== Pseudomonas aeruginosa cbpA – cAMP-binding protein A [Q9HV93] ==

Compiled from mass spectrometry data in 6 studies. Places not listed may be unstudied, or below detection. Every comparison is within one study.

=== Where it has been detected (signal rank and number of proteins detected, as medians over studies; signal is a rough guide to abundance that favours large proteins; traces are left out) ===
* cultured cells: rank 1600 of 3100 (6 studies, 760 to 2100)
* cultured cells (Pseudomonas aeruginosa with Pseudomonas phage phiKZ): rank 2000 of 3300 (1 study)
* intracellular in epithelial cells (Pseudomonas aeruginosa with Homo sapiens): rank 2900 of 4200 (1 study)

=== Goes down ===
* oxaborole-resistant mutant 5 vs wild type, in Pseudomonas aeruginosa cultured in LB medium to early stationary phase: 1.8x (n=4)
* oxaborole-resistant mutant 7 vs wild type, in Pseudomonas aeruginosa cultured in LB medium to early stationary phase: 1.7x (n=4)
* oxaborole-resistant mutant 10 vs wild type, in Pseudomonas aeruginosa cultured in LB medium to early stationary phase: 1.7x (n=4)
* oxaborole-resistant mutant 11 vs wild type, in Pseudomonas aeruginosa cultured in LB medium to early stationary phase: 2.5x (n=4)